## SCRT1 – Transcriptional repressor scratch 1 in Homo sapiens

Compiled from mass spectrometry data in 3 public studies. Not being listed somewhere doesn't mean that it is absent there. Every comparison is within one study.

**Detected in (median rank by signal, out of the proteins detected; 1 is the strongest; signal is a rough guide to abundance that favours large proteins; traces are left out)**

• iPSC-derived dopaminergic neurons — no. 5500 of 8800 (1 study)

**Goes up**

• human neural stem cells differentiated in culture for 14 days vs human neural stem cells in culture; 14 days of differentiation (PBS) vs undifferentiated: 2.2-fold (n=3)
• human NB1 neuroblastoma cells; ALKAL2 with lorlatinib vs ALKAL2 alone, 24 h: 1.9-fold (n=2)